# CCDC12 overexpression in human HCT116 colon cancer cells

CCDC12 is a small nuclear coiled-coil domain protein that has been proposed as an oncogene in colon adenocarcinoma, where it is found at higher levels than in normal colon. Human HCT116 colon cancer cells were given CCDC12 by a puromycin-selected lentivirus and compared with control HCT116 cells. Whole-cell proteins from both were labelled with isobaric tags and measured together.

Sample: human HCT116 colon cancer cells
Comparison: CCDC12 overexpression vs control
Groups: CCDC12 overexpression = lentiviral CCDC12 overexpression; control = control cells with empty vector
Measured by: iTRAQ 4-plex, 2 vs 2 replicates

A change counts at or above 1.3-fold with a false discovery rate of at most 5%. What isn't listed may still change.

Of 4871 proteins compared, 1 was higher and none lower in “CCDC12 overexpression” than in “control”.

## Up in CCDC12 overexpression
CCDC12: 2.8×, 2/2 agree.

CCDC12 itself stands out, which confirms that the overexpression worked. Isobaric tagging tends to compress ratios, so its real increase is probably larger than measured.